## Proteins of human blood plasma after depletion of 14 abundant proteins [1-249 of 2998]

Blood plasma from human donors was passed over an immunoaffinity column that removes 14 of the most abundant plasma proteins, including albumin, immunoglobulins, transferrin, haptoglobin, fibrinogen and complement C3. The remaining proteins were digested with trypsin and measured by data-independent acquisition mass spectrometry. Depletion brings less abundant proteins into view, so the ranking reflects what is left after this removal, not native plasma proportions.

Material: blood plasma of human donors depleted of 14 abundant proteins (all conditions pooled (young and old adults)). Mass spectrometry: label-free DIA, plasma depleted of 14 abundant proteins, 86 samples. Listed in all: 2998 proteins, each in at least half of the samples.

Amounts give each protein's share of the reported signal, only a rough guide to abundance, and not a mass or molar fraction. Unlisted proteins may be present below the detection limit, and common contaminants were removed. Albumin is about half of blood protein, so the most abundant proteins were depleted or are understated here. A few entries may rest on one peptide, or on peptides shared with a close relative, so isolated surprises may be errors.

Gene name	Accession	Protein name	Amount (%)	Seen in
HPX	P02790	Hemopexin	10	86/86
SERPINA3	P01011	Alpha-1-antichymotrypsin	6.7	86/86
C4A	P0C0L4	Complement C4-A	4.8	86/86
APOH	P02749	Beta-2-glycoprotein 1	4	86/86
SERPINC1	P01008	Antithrombin-III	3.6	86/86
VTN	P04004	Vitronectin	3.5	86/86
GC	P02774	Vitamin D-binding protein	3.4	86/86
ITIH2	P19823	Inter-alpha-trypsin inhibitor heavy chain H2	3.4	86/86
CP	P00450	Ceruloplasmin	3.3	86/86
APOB	P04114	Apolipoprotein B-100	3.3	86/86
CFB	P00751	Complement factor B	3.2	86/86
KNG1	P01042	Kininogen-1	2.7	86/86
SERPING1	P05155	Plasma protease C1 inhibitor	2.4	86/86
AHSG	P02765	Alpha-2-HS-glycoprotein	2.3	86/86
APOA4	P06727	Apolipoprotein A-IV	1.9	86/86
A1BG	P04217	Alpha-1B-glycoprotein	1.8	86/86
F2	P00734	Prothrombin	1.7	86/86
ITIH4	Q14624	Inter-alpha-trypsin inhibitor heavy chain H4	1.6	86/86
GSN	P06396	Gelsolin	1.6	86/86
CFH	P08603	Complement factor H	1.4	86/86
ITIH1	P19827	Inter-alpha-trypsin inhibitor heavy chain H1	1.4	86/86
AMBP	P02760	Protein AMBP	1.3	86/86
SERPIND1	P05546	Heparin cofactor 2	1.2	86/86
APOE	P02649	Apolipoprotein E	1.1	86/86
C1S	P09871	Complement C1s subcomponent	0.97	86/86
AZGP1	P25311	Zinc-alpha-2-glycoprotein	0.96	86/86
PLG	P00747	Plasminogen	0.94	86/86
HRG	P04196	Histidine-rich glycoprotein	0.9	86/86
C4BPA	P04003	C4b-binding protein alpha chain	0.83	86/86
AFM	P43652	Afamin	0.82	86/86
CLU	P10909	Clusterin	0.8	86/86
C4B	P0C0L5	Complement C4-B	0.68	86/86
C5	P01031	Complement C5	0.59	86/86
C6	P13671	Complement component C6	0.56	86/86
FN1	P02751	Fibronectin	0.55	86/86
SERPINF1	P36955	Pigment epithelium-derived factor	0.54	86/86
SERPINF2	P08697	Alpha-2-antiplasmin	0.52	86/86
F12	P00748	Coagulation factor XII	0.51	86/86
HP	P00738	Haptoglobin	0.47	86/86
APCS	P02743	Serum amyloid P-component	0.46	86/86
IGFALS	P35858	Insulin-like growth factor-binding protein complex acid labile subunit	0.43	86/86
C1QB	P02746	Complement C1q subcomponent subunit B	0.42	86/86
LRG1	P02750	Leucine-rich alpha-2-glycoprotein	0.4	86/86
C9	P02748	Complement component C9	0.39	86/86
CFHR1	Q03591	Complement factor H-related protein 1	0.38	86/86
FCN3	O75636	Ficolin-3	0.37	86/86
SERPINA6	P08185	Corticosteroid-binding globulin	0.37	86/86
KLKB1	P03952	Plasma kallikrein	0.34	86/86
C8A	P07357	Complement component C8 alpha chain	0.31	86/86
C8G	P07360	Complement component C8 gamma chain	0.3	86/86
F10	P00742	Coagulation factor X	0.29	86/86
CPN2	P22792	Carboxypeptidase N subunit 2	0.29	86/86
SERPINA4	P29622	Kallistatin	0.26	86/86
C1R	P00736	Complement C1r subcomponent	0.26	86/86
C8B	P07358	Complement component C8 beta chain	0.24	86/86
ITIH3	Q06033	Inter-alpha-trypsin inhibitor heavy chain H3	0.23	86/86
HPR	P00739	Haptoglobin-related protein	0.23	86/86
PROS1	P07225	Vitamin K-dependent protein S	0.22	86/86
LUM	P51884	Lumican	0.22	86/86
AGT	P01019	Angiotensinogen	0.21	86/86
ATRN	O75882	Attractin	0.21	86/86
PGLYRP2	Q96PD5	N-acetylmuramoyl-L-alanine amidase	0.21	86/86
C2	P06681	Complement C2	0.21	86/86
CPN1	P15169	Carboxypeptidase N catalytic chain	0.19	86/86
CD14	P08571	Monocyte differentiation antigen CD14	0.18	86/86
BTD	P43251	Biotinidase	0.17	86/86
CFI	P05156	Complement factor I	0.16	86/86
C1QC	P02747	Complement C1q subcomponent subunit C	0.16	86/86
C7	P10643	Complement component C7	0.16	86/86
SERPINA5	P05154	Plasma serine protease inhibitor	0.15	86/86
F11	P03951	Coagulation factor XI	0.15	86/86
F9	P00740	Coagulation factor IX	0.14	86/86
ECM1	Q16610	Extracellular matrix protein 1	0.13	86/86
HGFAC	Q04756	Hepatocyte growth factor activator serine protease	0.13	86/86
MEMO1	Q9Y316	Protein MEMO1	0.13	81/86
CPB2	Q96IY4	Carboxypeptidase B2	0.13	86/86
F5	P12259	Coagulation factor V	0.12	86/86
SELENOP	P49908	Selenoprotein P	0.12	86/86
CFP	P27918	Properdin	0.12	86/86
F13A1	P00488	Coagulation factor XIII A chain	0.11	86/86
FBLN1	P23142	Fibulin-1	0.11	86/86
SAA4	P35542	Serum amyloid A-4 protein	0.11	86/86
LYZ	P61626	Lysozyme C	0.11	86/86
ARPP19	P56211	cAMP-regulated phosphoprotein 19	0.11	86/86
A2M	P01023	Alpha-2-macroglobulin	0.11	86/86
C1RL	Q9NZP8	Complement C1r subcomponent-like protein	0.095	86/86
CFHR2	P36980	Complement factor H-related protein 2	0.095	86/86
MBL2	P11226	Mannose-binding protein C	0.095	86/86
SERPINA7	P05543	Thyroxine-binding globulin	0.093	86/86
F13B	P05160	Coagulation factor XIII B chain	0.092	86/86
GPX3	P22352	Glutathione peroxidase 3	0.084	86/86
CLEC3B	P05452	Tetranectin	0.084	86/86
MST1	P26927	Hepatocyte growth factor-like protein	0.083	86/86
RBP4	P02753	Retinol-binding protein 4	0.08	86/86
BCHE	P06276	Cholinesterase	0.074	86/86
FETUB	Q9UGM5	Fetuin-B	0.074	86/86
CFHR3	Q02985	Complement factor H-related protein 3	0.072	86/86
C4BPB	P20851	C4b-binding protein beta chain	0.07	86/86
HABP2	Q14520	Factor VII-activating protease	0.068	86/86
CUL1	Q13616	Cullin-1	0.064	86/86
SERPINA10	Q9UK55	Protein Z-dependent protease inhibitor	0.064	86/86
CDH5	P33151	Cadherin-5	0.061	86/86
TF	P02787	Serotransferrin	0.061	86/86
SHBG	P04278	Sex hormone-binding globulin	0.061	86/86
PROZ	P22891	Vitamin K-dependent protein Z	0.061	86/86
MAN1A1	P33908	Mannosyl-oligosaccharide 1,2-alpha-mannosidase IA	0.06	86/86
TERT	O14746	Telomerase reverse transcriptase	0.059	86/86
QSOX1	O00391	Sulfhydryl oxidase 1	0.056	86/86
ACTBL2	Q562R1	Beta-actin-like protein 2	0.056	86/86
IGFBP3	P17936	Insulin-like growth factor-binding protein 3	0.054	86/86
PRG4	Q92954	Proteoglycan 4	0.053	86/86
MASP2	O00187	Mannan-binding lectin serine protease 2	0.051	86/86
C3	P01024	Complement C3	0.051	86/86
NCKIPSD	Q9NZQ3	NCK-interacting protein with SH3 domain	0.047	86/86
EFEMP1	Q12805	EGF-containing fibulin-like extracellular matrix protein 1	0.045	86/86
ADIPOQ	Q15848	Adiponectin	0.043	86/86
FCGBP	Q9Y6R7	IgGFc-binding protein	0.04	86/86
CRTAC1	Q9NQ79	Cartilage acidic protein 1	0.039	86/86
LCP1	P13796	Plastin-2	0.038	86/86
ATRNL1	Q5VV63	Attractin-like protein 1	0.038	84/86
CNDP1	Q96KN2	Beta-Ala-His dipeptidase	0.038	86/86
CD5L	O43866	CD5 antigen-like	0.037	86/86
TGFBI	Q15582	Transforming growth factor-beta-induced protein ig-h3	0.037	86/86
MASP1	P48740	Mannan-binding lectin serine protease 1	0.036	86/86
SELL	P14151	L-selectin	0.035	86/86
LAMP2	P13473	Lysosome-associated membrane glycoprotein 2	0.034	86/86
THBS1	P07996	Thrombospondin-1	0.033	86/86
ALB	P02768	Albumin	0.033	86/86
MAPKAPK2	P49137	MAP kinase-activated protein kinase 2	0.033	86/86
CFD	P00746	Complement factor D	0.032	86/86
PROC	P04070	Vitamin K-dependent protein C	0.03	86/86
CD44	P16070	CD44 antigen	0.029	86/86
HTATIP2	Q9BUP3	Protein HTATIP2	0.029	82/86
LYVE1	Q9Y5Y7	Lymphatic vessel endothelial hyaluronic acid receptor 1	0.029	86/86
IGFBP2	P18065	Insulin-like growth factor-binding protein 2	0.028	86/86
C1QA	P02745	Complement C1q subcomponent subunit A	0.028	86/86
PTGDS	P41222	Prostaglandin-H2 D-isomerase	0.028	86/86
GGH	Q92820	Gamma-glutamyl hydrolase	0.028	86/86
SERPINA1	P01009	Alpha-1-antitrypsin	0.027	86/86
CA1	P00915	Carbonic anhydrase 1	0.026	86/86
PEPD	P12955	Xaa-Pro dipeptidase	0.026	86/86
TNXB	P22105	Tenascin-X	0.024	86/86
TTN	Q8WZ42	Titin	0.023	86/86
DBH	P09172	Dopamine beta-hydroxylase	0.023	86/86
GNB5	O14775	Guanine nucleotide-binding protein subunit beta-5	0.023	86/86
APOC3	P02656	Apolipoprotein C-III	0.023	86/86
MCAM	P43121	Cell surface glycoprotein MUC18	0.022	86/86
PKM	P14618	Pyruvate kinase PKM	0.021	86/86
FLNA	P21333	Filamin-A	0.019	86/86
VCAM1	P19320	Vascular cell adhesion protein 1	0.019	86/86
NCAM1	P13591	Neural cell adhesion molecule 1	0.019	86/86
RRP1	P56182	Ribosomal RNA processing protein 1 homolog A	0.018	85/86
GPLD1	P80108	Phosphatidylinositol-glycan-specific phospholipase D	0.018	86/86
APOC4	P55056	Apolipoprotein C-IV	0.018	86/86
CTBS	Q01459	Di-N-acetylchitobiase	0.017	86/86
PI16	Q6UXB8	Peptidase inhibitor 16	0.017	86/86
SPP2	Q13103	Secreted phosphoprotein 24	0.017	86/86
PRDX2	P32119	Peroxiredoxin-2	0.017	86/86
SCUBE3	Q8IX30	Signal peptide, CUB and EGF-like domain-containing protein 3	0.017	86/86
IGFBP5	P24593	Insulin-like growth factor-binding protein 5	0.016	86/86
CHL1	O00533	Neural cell adhesion molecule L1-like protein	0.016	86/86
TLN1	Q9Y490	Talin-1	0.016	86/86
LBP	P18428	Lipopolysaccharide-binding protein	0.015	86/86
TK2	O00142	Thymidine kinase 2, mitochondrial	0.015	86/86
PON1	P27169	Serum paraoxonase/arylesterase 1	0.015	86/86
IGFBP4	P22692	Insulin-like growth factor-binding protein 4	0.015	86/86
PCOLCE	Q15113	Procollagen C-endopeptidase enhancer 1	0.015	86/86
MMRN2	Q9H8L6	Multimerin-2	0.014	86/86
VWF	P04275	von Willebrand factor	0.014	86/86
ALDOA	P04075	Fructose-bisphosphate aldolase A	0.014	86/86
MMP2	P08253	72 kDa type IV collagenase	0.013	86/86
PPM1F	P49593	Protein phosphatase 1F	0.013	86/86
DDB1	Q16531	DNA damage-binding protein 1	0.013	86/86
LRP1	Q07954	Prolow-density lipoprotein receptor-related protein 1	0.013	86/86
HBG2	P69892	Hemoglobin subunit gamma-2	0.013	86/86
GDF7	Q7Z4P5	Growth/differentiation factor 7	0.013	63/86
PFN1	P07737	Profilin-1	0.013	86/86
CPAMD8	Q8IZJ3	C3 and PZP-like alpha-2-macroglobulin domain-containing protein 8	0.013	80/86
DEFA1	P59665	Neutrophil defensin 1	0.012	86/86
DSG2	Q14126	Desmoglein-2	0.012	86/86
APOL1	O14791	Apolipoprotein L1	0.012	86/86
ADAMTS13	Q76LX8	A disintegrin and metalloproteinase with thrombospondin motifs 13	0.012	86/86
COLEC11	Q9BWP8	Collectin-11	0.012	86/86
LDHB	P07195	L-lactate dehydrogenase B chain	0.011	86/86
ACTA2/ACTG2	P62736	Actin, aortic smooth muscle	0.011	86/86
VCL	P18206	Vinculin	0.011	86/86
HBB	P68871	Hemoglobin subunit beta	0.011	86/86
ANPEP	P15144	Aminopeptidase N	0.011	86/86
PVR	P15151	Poliovirus receptor	0.011	86/86
CDH1	P12830	Cadherin-1	0.011	86/86
CFHR5	Q9BXR6	Complement factor H-related protein 5	0.011	86/86
S100A8	P05109	Protein S100-A8	0.011	86/86
POTEI	P0CG38	POTE ankyrin domain family member I	0.01	86/86
HSPG2	P98160	Basement membrane-specific heparan sulfate proteoglycan core protein	0.01	86/86
PF4	P02776	Platelet factor 4	0.01	86/86
NRP1	O14786	Neuropilin-1	0.01	86/86
ANG	P03950	Angiogenin	0.01	86/86
LDHA	P00338	L-lactate dehydrogenase A chain	0.0098	86/86
PLXDC2	Q6UX71	Plexin domain-containing protein 2	0.0098	86/86
B2M	P61769	Beta-2-microglobulin	0.0098	86/86
ERN1	O75460	Serine/threonine-protein kinase/endoribonuclease IRE1	0.0098	75/86
IGHG3	P01860	Immunoglobulin heavy constant gamma 3	0.0097	86/86
PZP	P20742	Pregnancy zone protein	0.0095	86/86
ENPP2	Q13822	Autotaxin	0.0094	86/86
S100A9	P06702	Protein S100-A9	0.0091	86/86
APOD	P05090	Apolipoprotein D	0.009	86/86
COMP	P49747	Cartilage oligomeric matrix protein	0.009	86/86
TAGLN2	P37802	Transgelin-2	0.0089	86/86
COLEC10	Q9Y6Z7	Collectin-10	0.0088	86/86
SEC14L2	O76054	SEC14-like protein 2	0.0088	56/86
COL6A3	P12111	Collagen alpha-3(VI) chain	0.0088	86/86
THBS4	P35443	Thrombospondin-4	0.0088	86/86
GUCY1A2	P33402	Guanylate cyclase soluble subunit alpha-2	0.0087	86/86
ARF5	P84085	ADP-ribosylation factor 5	0.0087	46/86
FGA	P02671	Fibrinogen alpha chain	0.0086	86/86
PCYOX1	Q9UHG3	Prenylcysteine oxidase 1	0.0086	86/86
AOC3	Q16853	Amine oxidase [copper-containing] 3	0.0084	86/86
CNTN1	Q12860	Contactin-1	0.0084	86/86
HSP90B1	P14625	Endoplasmin	0.0083	86/86
APOC2	P02655	Apolipoprotein C-II	0.0083	86/86
TPM4	P67936	Tropomyosin alpha-4 chain	0.0082	86/86
CDH13	P55290	Cadherin-13	0.0081	86/86
KIT	P10721	Mast/stem cell growth factor receptor Kit	0.0081	86/86
FERMT3	Q86UX7	Fermitin family homolog 3	0.0079	86/86
PTPRG	P23470	Receptor-type tyrosine-protein phosphatase gamma	0.0079	86/86
PLEK	P08567	Pleckstrin	0.0078	86/86
DPP4	P27487	Dipeptidyl peptidase 4	0.0078	86/86
F7	P08709	Coagulation factor VII	0.0078	86/86
VASN	Q6EMK4	Vasorin	0.0076	86/86
CAT	P04040	Catalase	0.0076	86/86
CD163	Q86VB7	Scavenger receptor cysteine-rich type 1 protein M130	0.0074	86/86
MINPP1	Q9UNW1	Multiple inositol polyphosphate phosphatase 1	0.0073	86/86
HYOU1	Q9Y4L1	Hypoxia up-regulated protein 1	0.0073	86/86
LAMP1	P11279	Lysosome-associated membrane glycoprotein 1	0.0072	86/86
PPIA	P62937	Peptidyl-prolyl cis-trans isomerase A	0.0072	86/86
PRG2	P13727	Bone marrow proteoglycan	0.0071	86/86
SOD3	P08294	Extracellular superoxide dismutase [Cu-Zn]	0.0071	86/86
ABI3BP	Q7Z7G0	Target of Nesh-SH3	0.0071	86/86
APOA2	P02652	Apolipoprotein A-II	0.0069	86/86
COL18A1	P39060	Collagen alpha-1(XVIII) chain	0.0068	86/86
GP1BA	P07359	Platelet glycoprotein Ib alpha chain	0.0068	86/86
ICAM1	P05362	Intercellular adhesion molecule 1	0.0066	86/86
FGB	P02675	Fibrinogen beta chain	0.0065	86/86
FCGR3A	P08637	Low affinity immunoglobulin gamma Fc region receptor III-A	0.0065	86/86
OAF	Q86UD1	Out at first protein homolog	0.0064	86/86
SLITRK2	Q9H156	SLIT and NTRK-like protein 2	0.0062	86/86
CCL14	Q16627	C-C motif chemokine 14	0.0061	86/86
HSPA5	P11021	Endoplasmic reticulum chaperone BiP	0.006	86/86
IGF2R	P11717	Cation-independent mannose-6-phosphate receptor	0.006	86/86

Once the dominant proteins are removed, the most abundant remaining proteins are liver-secreted carriers and protease inhibitors such as hemopexin, alpha-1-antichymotrypsin, antithrombin and the inter-alpha-trypsin inhibitor heavy chains, along with complement and coagulation factors. Haptoglobin is one of the depletion targets but still appears, at much lower rank, because depletion is incomplete. Values are each protein's share of the total measured intensity in the depleted sample, not absolute amounts.